**Homo sapiens MRGPRX2, Mas-related G-protein coupled receptor member X2**

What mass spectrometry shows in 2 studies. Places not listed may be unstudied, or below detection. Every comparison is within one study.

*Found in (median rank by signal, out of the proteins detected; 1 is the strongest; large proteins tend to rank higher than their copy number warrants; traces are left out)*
  skin mast cells: #1100 of 2900 (1 study)
  adipose tissue mast cells: #1400 of 3000 (1 study)

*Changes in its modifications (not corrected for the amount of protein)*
  T321 phosphorylation (Q96LB1): SCF (8 min) vs untreated [human skin-derived mast cells cultured from skin]: 1.9x lower (n=3)
  T321 phosphorylation (Q96LB1): SCF (30 min) vs untreated [human skin-derived mast cells cultured from skin]: 3.6x lower (n=3)
  T321 phosphorylation (Q96LB1): SCF (8 min) vs untreated [human skin-derived mast cells cultured from foreskin tissue]: 1.9x lower (n=3)
  T321 phosphorylation (Q96LB1): SCF (30 min) vs untreated [human skin-derived mast cells cultured from foreskin tissue]: 3.6x lower (n=3)